# clip1a, CAP-GLY domain-containing linker protein 1a, Danio rerio

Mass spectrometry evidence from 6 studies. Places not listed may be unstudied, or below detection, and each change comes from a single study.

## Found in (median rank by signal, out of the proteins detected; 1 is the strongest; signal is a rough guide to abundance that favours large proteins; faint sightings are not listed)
- ventricle — #720 of 5000 (1 study)
- atrium — #950 of 5300 (1 study)
- sperm — #1500 of 4700 (1 study)
- liver — #2100 of 5200 (1 study)
- larval trunk — #2500 of 5700 (1 study)
- larva — #3200 of 6000 (1 study)
- PAC2 cells — #4200 of 6400 (1 study)